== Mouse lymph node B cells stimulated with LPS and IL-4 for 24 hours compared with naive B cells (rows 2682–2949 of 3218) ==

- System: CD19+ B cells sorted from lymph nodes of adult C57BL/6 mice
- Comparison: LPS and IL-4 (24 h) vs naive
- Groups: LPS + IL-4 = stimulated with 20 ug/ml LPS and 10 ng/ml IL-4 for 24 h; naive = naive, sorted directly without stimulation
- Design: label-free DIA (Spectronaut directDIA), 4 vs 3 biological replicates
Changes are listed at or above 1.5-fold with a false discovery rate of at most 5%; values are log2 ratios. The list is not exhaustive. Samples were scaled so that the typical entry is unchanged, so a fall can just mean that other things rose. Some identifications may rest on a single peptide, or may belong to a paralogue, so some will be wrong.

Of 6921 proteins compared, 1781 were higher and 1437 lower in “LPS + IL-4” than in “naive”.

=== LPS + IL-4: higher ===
Gene,Protein id,Description,Log2 ratio,Consistent replicates,q
Plaat3,Q8R3U1,Phospholipase A and acyltransferase 3,+0.8,4/4,0.0009
Abcd3,P55096,ATP-binding cassette sub-family D member 3,+0.8,4/4,0.001
Tigar,Q8BZA9,"Fructose-2,6-bisphosphatase TIGAR",+0.8,4/4,0.008
Aarsd1,Q3THG9,Alanyl-tRNA editing protein Aarsd1,+0.8,4/4,7e-05
Fastkd2,Q922E6,"FAST kinase domain-containing protein 2, mitochondrial",+0.8,4/4,0.006
Memo1,Q91VH6,Protein MEMO1,+0.8,4/4,0.0002
Scd1,P13516,Acyl-CoA desaturase 1,+0.8,4/4,0.0004
Eif4h,Q9WUK2,Eukaryotic translation initiation factor 4H,+0.8,4/4,0.0002
Znf593,Q9DB42,Zinc finger protein 593,+0.8,4/4,3e-05
Nabp1,Q8BGW5,SOSS complex subunit B2,+0.8,4/4,0.001
Rps29,P62274,Small ribosomal subunit protein uS14,+0.8,4/4,9e-05
Pex5,O09012,Peroxisomal targeting signal 1 receptor,+0.8,4/4,0.002
Rps17,P63276,Small ribosomal subunit protein eS17,+0.8,4/4,0.0005
Mrpl23,O35972,Large ribosomal subunit protein uL23m,+0.8,4/4,6e-05
Nom1,Q3UFM5,Nucleolar MIF4G domain-containing protein 1,+0.8,4/4,0.0001
Cdkal1,Q91WE6,Threonylcarbamoyladenosine tRNA methylthiotransferase,+0.8,4/4,0.0003
Eif4g3,Q80XI3,Eukaryotic translation initiation factor 4 gamma 3,+0.8,4/4,4e-05
Asf1a,Q9CQE6,Histone chaperone ASF1A,+0.8,4/4,0.0008
Tcf3,P15806,Transcription factor E2-alpha,+0.8,4/4,0.04
Mad2l1,Q9Z1B5,Mitotic spindle assembly checkpoint protein MAD2A,+0.8,4/4,0.001
Ubn2,Q80WC1,Ubinuclein-2,+0.8,4/4,0.01
Birc6,O88738,Dual E2 ubiquitin-conjugating enzyme/E3 ubiquitin-protein ligase BIRC6,+0.8,4/4,0.0002
Hectd1,Q69ZR2,E3 ubiquitin-protein ligase HECTD1,+0.8,4/4,8e-06
Qtrt2,B8ZXI1,Queuine tRNA-ribosyltransferase accessory subunit 2,+0.8,4/4,6e-05
Pum1,Q80U78,Pumilio homolog 1,+0.8,4/4,0.0004
Gtf2h3,Q8VD76,General transcription factor IIH subunit 3,+0.8,4/4,0.005
Sp140,Q6NSQ5,Q6Sp140 nuclear body protein,+0.8,4/4,4e-05
Phgdh,Q61753,D-3-phosphoglycerate dehydrogenase,+0.8,4/4,2e-05
Pdlim1,O70400,PDZ and LIM domain protein 1,+0.8,4/4,0.0008
Gcn1,E9PVA8,Stalled ribosome sensor GCN1,+0.8,4/4,5e-06
Hspd1,P63038,"60 kDa heat shock protein, mitochondrial",+0.8,4/4,0.0001
Csnk1d,Q9DC28,Casein kinase I isoform delta,+0.8,4/4,0.02
Get4,Q9D1H7,Golgi to ER traffic protein 4 homolog,+0.8,4/4,0.0002
Hook1,Q8BIL5,Protein Hook homolog 1,+0.8,4/4,0.04
Trub1,Q8C0D0,Pseudouridylate synthase TRUB1,+0.8,4/4,0.002
Yars1,Q91WQ3,"Tyrosine--tRNA ligase, cytoplasmic",+0.8,4/4,2e-05
Prkca,P20444,Protein kinase C alpha type,+0.8,4/4,0.0002
Wbp4,Q61048,WW domain-binding protein 4,+0.8,4/4,0.0006
Rpap3,Q9D706,RNA polymerase II-associated protein 3,+0.8,4/4,2e-05
Rars1,Q9D0I9,"Arginine--tRNA ligase, cytoplasmic",+0.8,4/4,9e-06
Aar2,Q9D2V5,Protein AAR2 homolog,+0.8,4/4,0.02
Rpl10,Q6ZWV3,Large ribosomal subunit protein uL16,+0.8,4/4,3e-06
Clip1,Q922J3,CAP-Gly domain-containing linker protein 1,+0.8,4/4,0.003
Clec16a,Q80U30,Protein CLEC16A,+0.8,4/4,0.0002
Ccndbp1,Q3TVC7,Cyclin-D1-binding protein 1,+0.8,3/3,0.05
Ddx50,Q99MJ9,ATP-dependent RNA helicase DDX50,+0.8,4/4,0.0001
Cyth4,Q80YW0,Cytohesin-4,+0.8,4/4,0.0009
Zeb1,Q64318,Zinc finger E-box-binding homeobox 1,+0.8,4/4,0.01
Ankhd1,E9PUR0,E9Ankyrin repeat and KH domain containing 1,+0.8,4/4,1e-05
Glrx3,Q9CQM9,Glutaredoxin-3,+0.8,4/4,0.0001
Serinc3,Q9QZI9,Serine incorporator 3,+0.8,4/4,0.002
Gtf2e1,Q9D0D5,General transcription factor IIE subunit 1,+0.8,4/4,0.0001
Dnaja1,P63037,DnaJ homolog subfamily A member 1,+0.8,4/4,0.0001
Afg3l1,Q920A7,Mitochondrial inner membrane m-AAA protease component AFG3L1,+0.8,4/4,0.0002
Igf2bp3,Q9CPN8,Insulin-like growth factor 2 mRNA-binding protein 3,+0.8,4/4,0.01
Syncrip,Q7TMK9,Heterogeneous nuclear ribonucleoprotein Q,+0.8,4/4,0.0002
Tefm,Q5SSK3,"Transcription elongation factor, mitochondrial",+0.8,4/4,0.03
Eif4g2,Q62448,Eukaryotic translation initiation factor 4 gamma 2,+0.8,4/4,6e-06
Rpusd3,Q14AI6,Mitochondrial mRNA pseudouridine synthase Rpusd3,+0.8,4/4,0.02
Dnajc7,Q9QYI3,DnaJ homolog subfamily C member 7,+0.8,4/4,4e-06
Zc3hc1,Q80YV2,Zinc finger C3HC-type protein 1,+0.8,4/4,2e-05
Rps15,P62843,Small ribosomal subunit protein uS19,+0.8,4/4,0.0006
Taf1b,P97358,TATA box-binding protein-associated factor RNA polymerase I subunit B,+0.8,4/4,0.0005
Hsp90aa1,P07901,Heat shock protein HSP 90-alpha,+0.8,4/4,1e-05
Cmc1,Q9CPZ8,COX assembly mitochondrial protein homolog,+0.8,4/4,0.001
Adss2,P46664,Adenylosuccinate synthetase isozyme 2,+0.8,4/4,5e-05
Cdc37,Q61081,Hsp90 co-chaperone Cdc37,+0.8,4/4,5e-05
Txnrd1,Q9JMH6,"Thioredoxin reductase 1, cytoplasmic",+0.8,4/4,2e-05
Mrpl34,Q99N91,Large ribosomal subunit protein bL34m,+0.8,4/4,0.0008
Sec24a,Q3U2P1,Protein transport protein Sec24A,+0.8,4/4,0.0007
Ghitm,Q91VC9,Growth hormone-inducible transmembrane protein,+0.8,4/4,0.0006
Rnf220,Q6PDX6,E3 ubiquitin-protein ligase Rnf220,+0.8,4/4,0.002
Trmt1,Q3TX08,tRNA (guanine(26)-N(2))-dimethyltransferase,+0.8,4/4,7e-05
Itprid2,Q922B9,Protein ITPRID2,+0.8,4/4,0.02
Srprb,P47758,Signal recognition particle receptor subunit beta,+0.8,4/4,2e-05
Ythdf3,Q8BYK6,YTH domain-containing family protein 3,+0.8,4/4,1e-05
Nup43,P59235,Nucleoporin Nup43,+0.8,4/4,6e-05
Hspe1,Q64433,"10 kDa heat shock protein, mitochondrial",+0.8,4/4,3e-05
Dennd4a,E9Q8V6,E9Q8DENN/MADD domain containing 4A,+0.8,4/4,0.0002
Riox1,Q9JJF3,Ribosomal oxygenase 1,+0.8,4/4,5e-05
Txlng,Q8BHN1,Gamma-taxilin,+0.8,4/4,0.0002
Trmt2a,Q8BNV1,tRNA (uracil-5-)-methyltransferase homolog A,+0.8,4/4,0.0001
Yif1a,Q91XB7,Protein YIF1A,+0.8,4/4,0.002
Btbd9,Q8C726,BTB/POZ domain-containing protein 9,+0.8,4/4,0.03
Ktn1,Q61595,Kinectin,+0.8,4/4,2e-05
Ebna1bp2,Q9D903,Probable rRNA-processing protein EBP2,+0.8,4/4,3e-05
Nt5c2,Q3V1L4,Cytosolic purine 5'-nucleotidase,+0.8,4/4,0.01
Pdcl3,Q8BVF2,Phosducin-like protein 3,+0.8,4/4,1e-05
Rbfa,Q6P3B9,"Putative ribosome-binding factor A, mitochondrial",+0.8,4/4,0.008
Mettl15,Q9DCL4,12S rRNA N(4)-cytidine methyltransferase METTL15,+0.8,4/4,0.03
Pus1,Q9WU56,Pseudouridylate synthase 1 homolog,+0.8,4/4,9e-06
Surf2,P09926,Surfeit locus protein 2,+0.8,4/4,0.0003
Mpc2,Q9D023,Mitochondrial pyruvate carrier 2,+0.8,4/4,0.01
Nudcd1,Q6PIP5,NudC domain-containing protein 1,+0.8,4/4,1e-05
Txnl1,Q8CDN6,Thioredoxin-like protein 1,+0.8,4/4,3e-05
Mrpl22,Q8BU88,Large ribosomal subunit protein uL22m,+0.8,4/4,0.0001
Nacc1,Q7TSZ8,Nucleus accumbens-associated protein 1,+0.8,4/4,0.02
Pms1,Q8K119,"Q8PMS1 homolog 1, mismatch repair system component",+0.8,4/4,0.007
Thy1,P01831,Thy-1 membrane glycoprotein,+0.8,4/4,0.03
Erc1,Q99MI1,ELKS/Rab6-interacting/CAST family member 1,+0.8,4/4,0.004
Tbcb,Q9D1E6,Tubulin-folding cofactor B,+0.8,4/4,0.0005
Phc2,Q9QWH1,Polyhomeotic-like protein 2,+0.8,4/4,2e-05
Syap1,Q9D5V6,Synapse-associated protein 1,+0.8,4/4,0.0001
Ankmy2,Q3TPE9,Ankyrin repeat and MYND domain-containing protein 2,+0.8,4/4,0.002
Xpot,Q9CRT8,Exportin-T,+0.8,4/4,7e-05
Ptcd3,Q14C51,Small ribosomal subunit protein mS39,+0.8,4/4,0.0002
Rrad,O88667,GTP-binding protein RAD,+0.8,4/4,0.0008
Thumpd3,P97770,tRNA (guanine(6)-N(2))-methyltransferase THUMP3,+0.8,4/4,0.0004
Krr1,Q8BGA5,KRR1 small subunit processome component homolog,+0.8,4/4,4e-05
Stambp,Q9CQ26,STAM-binding protein,+0.8,4/4,0.001
Stip1,Q60864,Stress-induced-phosphoprotein 1,+0.8,4/4,3e-06
Smad2,Q62432,Mothers against decapentaplegic homolog 2,+0.8,4/4,0.005
Dnajc1,Q61712,DnaJ homolog subfamily C member 1,+0.8,4/4,0.005
Ube2k,P61087,Ubiquitin-conjugating enzyme E2 K,+0.8,4/4,2e-05
Rad18,Q9QXK2,E3 ubiquitin-protein ligase RAD18,+0.8,4/4,0.002
Utp18,Q5SSI6,U3 small nucleolar RNA-associated protein 18 homolog,+0.8,4/4,2e-05
Ms4a1,P19437,B-lymphocyte antigen CD20,+0.8,4/4,3e-05
Bud13,Q8R149,BUD13 homolog,+0.8,4/4,0.005
Elac2,Q80Y81,Zinc phosphodiesterase ELAC protein 2,+0.8,4/4,8e-06
Lrpprc,Q6PB66,"Leucine-rich PPR motif-containing protein, mitochondrial",+0.8,4/4,5e-06
Tubb5,P99024,Tubulin beta-5 chain,+0.8,4/4,8e-05
Gaa,P70699,Lysosomal alpha-glucosidase,+0.8,4/4,0.0006
Rrbp1,Q99PL5,Ribosome-binding protein 1,+0.8,4/4,5e-06
Pih1d1,Q9CQJ2,PIH1 domain-containing protein 1,+0.8,4/4,0.0002
Peli1,Q8C669,E3 ubiquitin-protein ligase pellino homolog 1,+0.8,4/4,0.03
Yju2,Q9D6J3,Splicing factor YJU2,+0.8,4/4,0.0001
Heatr5a,Q5PRF0,HEAT repeat-containing protein 5A,+0.8,4/4,0.004
Smad9,Q9JIW5,Mothers against decapentaplegic homolog 9,+0.8,4/4,0.004
Rpp25l,Q99JH1,Ribonuclease P protein subunit p25-like protein,+0.8,4/4,0.003
Rangap1,P46061,Ran GTPase-activating protein 1,+0.8,4/4,2e-05
Gpbp1,Q6NXH3,Vasculin,+0.8,4/4,0.0006
Psmg3,Q9CZH3,Proteasome assembly chaperone 3,+0.8,4/4,6e-05
Mrpl4,Q9DCU6,Large ribosomal subunit protein uL4m,+0.8,4/4,6e-05
Anapc2,Q8BZQ7,Anaphase-promoting complex subunit 2,+0.8,4/4,0.0002

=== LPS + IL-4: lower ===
Gene name,Accession,Protein,Log2 ratio,Consistent replicates,q
Ndufs6,P52503,"NADH dehydrogenase [ubiquinone] iron-sulfur protein 6, mitochondrial",-0.6,4/4,0.0005
Myh9,Q8VDD5,Myosin-9,-0.6,4/4,4e-05
Snrpd3,P62320,Small nuclear ribonucleoprotein Sm D3,-0.6,4/4,0.002
Map2k5,Q9WVS7,Dual specificity mitogen-activated protein kinase kinase 5,-0.6,4/4,0.03
Zc3h7b,F8VPP8,F8Zinc finger CCCH type containing 7B,-0.6,4/4,0.007
Ahcy,P50247,Adenosylhomocysteinase,-0.6,4/4,7e-05
Osgep,Q8BWU5,tRNA N6-adenosine threonylcarbamoyltransferase,-0.6,4/4,3e-05
Rdx,P26043,Radixin,-0.6,4/4,0.002
Mfsd10,Q9D2V8,Major facilitator superfamily domain-containing protein 10,-0.6,4/4,0.002
Smap2,Q7TN29,Stromal membrane-associated protein 2,-0.6,4/4,5e-05
Rufy1,Q8BIJ7,RUN and FYVE domain-containing protein 1,-0.6,4/4,2e-05
Fam53c,Q8BXQ8,Protein FAM53C,-0.6,3/3,0.04
Prpsap2,Q8R574,Phosphoribosyl pyrophosphate synthase-associated protein 2,-0.6,4/4,6e-05
Znf335,A2A5K6,Zinc finger protein 335,-0.6,4/4,0.04
Smc1a,Q9CU62,Structural maintenance of chromosomes protein 1A,-0.6,4/4,1e-05
Ebf1,Q07802,Transcription factor COE1,-0.6,4/4,0.0001
Ttpal,Q9D3D0,Alpha-tocopherol transfer protein-like,-0.6,4/4,0.0001
Cfap20,Q8BTU1,Cilia- and flagella-associated protein 20,-0.6,4/4,0.0002
Elf1,Q60775,ETS-related transcription factor Elf-1,-0.6,4/4,0.0001
Rap2b,P61226,Ras-related protein Rap-2b,-0.6,4/4,0.003
Hnrnpl,Q8R081,Heterogeneous nuclear ribonucleoprotein L,-0.6,4/4,3e-05
Cdk5,P49615,Cyclin-dependent kinase 5,-0.6,4/4,0.001
Znf280d,Q68FE8,Zinc finger protein 280D,-0.6,4/4,0.0009
Vps18,Q8R307,Vacuolar protein sorting-associated protein 18 homolog,-0.6,4/4,8e-05
Tcea1,P10711,Transcription elongation factor A protein 1,-0.6,4/4,5e-06
Prdx3,P20108,"Thioredoxin-dependent peroxide reductase, mitochondrial",-0.6,4/4,7e-05
Nt5c,Q9JM14,"5'(3')-deoxyribonucleotidase, cytosolic type",-0.6,4/4,0.0007
Macrod1,Q922B1,ADP-ribose glycohydrolase MACROD1,-0.6,4/4,0.0006
Phykpl,Q8R1K4,5-phosphohydroxy-L-lysine phospho-lyase,-0.6,4/4,0.02
Gimap5,Q8BWF2,GTPase IMAP family member 5,-0.6,4/4,0.0002
Scamp3,O35609,Secretory carrier-associated membrane protein 3,-0.6,4/4,0.0005
Adprs,Q8CG72,ADP-ribosylhydrolase ARH3,-0.6,4/4,2e-05
Gpatch11,Q3UFS4,G patch domain-containing protein 11,-0.6,4/4,0.001
Carmil2,Q3V3V9,"Capping protein, Arp2/3 and myosin-I linker protein 2",-0.6,4/4,4e-05
Yy1,Q00899,Transcriptional repressor protein YY1,-0.6,4/4,0.0001
Gripap1,Q8VD04,GRIP1-associated protein 1,-0.6,4/4,3e-05
Ctcf,Q61164,Transcriptional repressor CTCF,-0.6,4/4,0.001
Mpi,Q924M7,Mannose-6-phosphate isomerase,-0.6,4/4,0.0002
Cdipt,Q8VDP6,CDP-diacylglycerol--inositol 3-phosphatidyltransferase,-0.6,4/4,0.0004
Ppp1r35,Q9D8C8,Protein phosphatase 1 regulatory subunit 35,-0.6,4/4,0.04
Tubb6,Q922F4,Tubulin beta-6 chain,-0.6,4/4,0.0002
Hk1,P17710,Hexokinase-1,-0.6,4/4,4e-05
Uba7,Q9DBK7,Ubiquitin-like modifier-activating enzyme 7,-0.6,4/4,0.0002
Itfg1,Q99KW9,T-cell immunomodulatory protein,-0.6,4/4,0.003
Ano6,Q6P9J9,Anoctamin-6,-0.6,4/4,0.005
Rassf2,Q8BMS9,Ras association domain-containing protein 2,-0.6,4/4,0.0001
Angel2,Q8K1C0,Protein angel homolog 2,-0.6,4/4,0.0003
Wbp2,P97765,WW domain-binding protein 2,-0.6,4/4,0.0006
Washc5,Q8C2E7,WASH complex subunit 5,-0.6,4/4,0.0003
Mindy1,Q76LS9,Ubiquitin carboxyl-terminal hydrolase MINDY-1,-0.6,4/4,0.01
Mycbp2,Q7TPH6,E3 ubiquitin-protein ligase MYCBP2,-0.6,4/4,0.003
Ppp2r5a,Q6PD03,Serine/threonine-protein phosphatase 2A 56 kDa regulatory subunit alpha isoform,-0.6,4/4,0.0001
Rnpc3,Q3UZ01,RNA-binding region-containing protein 3,-0.6,4/4,0.01
Kat2a,Q9JHD2,Histone acetyltransferase KAT2A,-0.6,4/4,0.001
Fam98c,E9PYD1,"E9Family with sequence similarity 98, member C",-0.6,4/4,0.001
Ano10,Q8BH79,Anoctamin-10,-0.6,4/4,0.01
Dus3l,Q91XI1,tRNA-dihydrouridine(47) synthase [NAD(P)(+)]-like,-0.6,4/4,7e-05
Pik3c2b,E9QAN8,E9Phosphatidylinositol-4-phosphate 3-kinase catalytic subunit type 2 beta,-0.6,4/4,0.008
Naxd,Q9CZ42,ATP-dependent (S)-NAD(P)H-hydrate dehydratase,-0.6,4/4,0.0005
Bcl2l13,P59017,Bcl-2-like protein 13,-0.6,4/4,9e-05
Aco1,P28271,Cytoplasmic aconitate hydratase,-0.6,4/4,4e-05
Gbe1,Q9D6Y9,"1,4-alpha-glucan-branching enzyme",-0.6,4/4,0.002
Ube2i,P63280,SUMO-conjugating enzyme UBC9,-0.6,4/4,3e-05
Zfyve1,Q810J8,Zinc finger FYVE domain-containing protein 1,-0.6,4/4,0.009
Idh2,P54071,"Isocitrate dehydrogenase [NADP], mitochondrial",-0.6,4/4,9e-05
Rcn2,Q8BP92,Reticulocalbin-2,-0.6,4/4,0.0002
Prdx2,Q61171,Peroxiredoxin-2,-0.6,4/4,8e-06
Prkd2,Q8BZ03,Serine/threonine-protein kinase D2,-0.6,4/4,4e-05
Acads,Q07417,"Short-chain specific acyl-CoA dehydrogenase, mitochondrial",-0.6,4/4,3e-05
Zbtb8os,Q505B7,Protein archease,-0.6,4/4,0.04
Nme3,Q9WV85,Nucleoside diphosphate kinase 3,-0.6,4/4,0.001
Aldh9a1,Q9JLJ2,4-trimethylaminobutyraldehyde dehydrogenase,-0.6,4/4,3e-05
Uqcrh,P99028,"Cytochrome b-c1 complex subunit 6, mitochondrial",-0.6,4/4,0.003
Pgp,Q8CHP8,Glycerol-3-phosphate phosphatase,-0.6,4/4,6e-05
Pgm3,Q9CYR6,Phosphoacetylglucosamine mutase,-0.6,4/4,2e-05
Eif1b,Q9CXU9,Eukaryotic translation initiation factor 1b,-0.6,4/4,0.02
Cript,O70333,Cysteine-rich PDZ-binding protein,-0.6,4/4,0.0006
Zmynd8,A2A483,"A2Zinc finger, MYND-type containing 8",-0.6,4/4,7e-05
Sart3,Q9JLI8,"Spliceosome associated factor 3, U4/U6 recycling protein",-0.6,4/4,8e-06
Ggps1,Q9WTN0,Geranylgeranyl pyrophosphate synthase,-0.6,4/4,0.0005
Epc1,Q8C9X6,Enhancer of polycomb homolog 1,-0.6,4/4,0.0001
H2az1/H2az2,P0C0S6,Histone H2A.Z,-0.6,4/4,0.005
Ckap4,Q8BMK4,Cytoskeleton-associated protein 4,-0.6,4/4,0.003
Znf592,Q8BHZ4,Zinc finger protein 592,-0.6,4/4,6e-05
Hacd2,Q9D3B1,Very-long-chain (3R)-3-hydroxyacyl-CoA dehydratase 2,-0.6,4/4,0.0005
Iqgap1,Q9JKF1,Ras GTPase-activating-like protein IQGAP1,-0.6,4/4,2e-05
Glo1,Q9CPU0,Lactoylglutathione lyase,-0.6,4/4,4e-05
Mfn2,Q80U63,Mitofusin-2,-0.6,4/4,0.001
Dcun1d1,Q9QZ73,DCN1-like protein 1,-0.6,4/4,0.0002
Exog,Q8C163,"Nuclease EXOG, mitochondrial",-0.6,4/4,0.002
Stat6,P52633,Signal transducer and transcription activator 6,-0.6,4/4,2e-05
Nr3c1,P06537,Glucocorticoid receptor,-0.6,4/4,0.001
Sh3glb2,Q8R3V5,Endophilin-B2,-0.6,4/4,0.0002
Decr1,Q9CQ62,"2,4-dienoyl-CoA reductase [(3E)-enoyl-CoA-producing], mitochondrial",-0.6,4/4,0.0001
Tmem245,B1AZA5,Transmembrane protein 245,-0.6,4/4,0.006
Arl14ep,Q8BIX3,ARL14 effector protein,-0.6,4/4,0.002
Cdyl,Q9WTK2,Chromodomain Y-like protein,-0.6,4/4,0.003
Mapk12,O08911,Mitogen-activated protein kinase 12,-0.6,4/4,0.002
Spg11,Q3UHA3,Spatacsin,-0.6,4/4,0.006
Strbp,Q91WM1,Spermatid perinuclear RNA-binding protein,-0.6,4/4,5e-05
Dmxl1,Q6PNC0,DmX-like protein 1,-0.6,4/4,0.001
Ube2h,P62257,Ubiquitin-conjugating enzyme E2 H,-0.6,4/4,0.0008
Pcnt,P48725,Pericentrin,-0.6,4/4,0.0004
Cse1l,Q9ERK4,Exportin-2,-0.6,4/4,0.0007
Ncf4,P97369,Neutrophil cytosol factor 4,-0.6,4/4,4e-05
Pfn1,P62962,Profilin-1,-0.6,4/4,0.0001
Ulk3,Q3U3Q1,Serine/threonine-protein kinase ULK3,-0.6,4/4,0.006
Ppp3ca,P63328,Protein phosphatase 3 catalytic subunit alpha,-0.6,4/4,0.0003
Usf2,Q64705,Upstream stimulatory factor 2,-0.6,4/4,0.005
Reps1,O54916,RalBP1-associated Eps domain-containing protein 1,-0.6,4/4,0.01
Znf148,Q61624,Zinc finger protein 148,-0.6,4/4,0.001
Plekhf2,Q91WB4,Pleckstrin homology domain-containing family F member 2,-0.6,4/4,0.003
Clic1,Q9Z1Q5,Chloride intracellular channel protein 1,-0.6,4/4,0.0006
Uck1,P52623,Uridine-cytidine kinase 1,-0.6,4/4,0.0001
Guf1,Q8C3X4,"Translation factor Guf1, mitochondrial",-0.6,4/4,0.003
Isoc1,Q91V64,Isochorismatase domain-containing protein 1,-0.6,4/4,0.0001
Lcp1,Q61233,Plastin-2,-0.6,4/4,1e-05
Q9CYI0,Q9CYI0,Protein Njmu-R1,-0.6,4/4,0.02
Kat7,Q5SVQ0,Histone acetyltransferase KAT7,-0.6,4/4,0.0004
Prkcd,P28867,Protein kinase C delta type,-0.6,4/4,8e-05
Cyfip1,Q7TMB8,Cytoplasmic FMR1-interacting protein 1,-0.6,4/4,1e-05
Vamp2,P63044,Vesicle-associated membrane protein 2,-0.6,4/4,0.02
Rac2,Q05144,Ras-related C3 botulinum toxin substrate 2,-0.6,4/4,0.003
Ighd,A0A0A6YW14,A0A0A6Immunoglobulin heavy constant delta,-0.6,4/4,0.003
Kdm5a,Q3UXZ9,Lysine-specific demethylase 5A,-0.6,4/4,0.001
Sgpp1,Q9JI99,Sphingosine-1-phosphate phosphatase 1,-0.6,4/4,0.04
Ppip5k2,Q6ZQB6,Inositol hexakisphosphate and diphosphoinositol-pentakisphosphate kinase 2,-0.6,4/4,0.002
Kynu,Q9CXF0,Kynureninase,-0.6,4/4,0.0003
Gtf3c1,Q8K284,General transcription factor 3C polypeptide 1,-0.6,4/4,9e-05
Cisd2,Q9CQB5,CDGSH iron-sulfur domain-containing protein 2,-0.6,4/4,0.0003
Mgat1,P27808,"Alpha-1,3-mannosyl-glycoprotein 2-beta-N-acetylglucosaminyltransferase",-0.6,4/4,0.001
Pank4,Q80YV4,4'-phosphopantetheine phosphatase,-0.6,4/4,0.003
Eif2d,Q61211,Eukaryotic translation initiation factor 2D,-0.6,4/4,0.0003
Hist1h2af,Q8CGP5,Histone H2A type 1-F,-0.6,4/4,0.01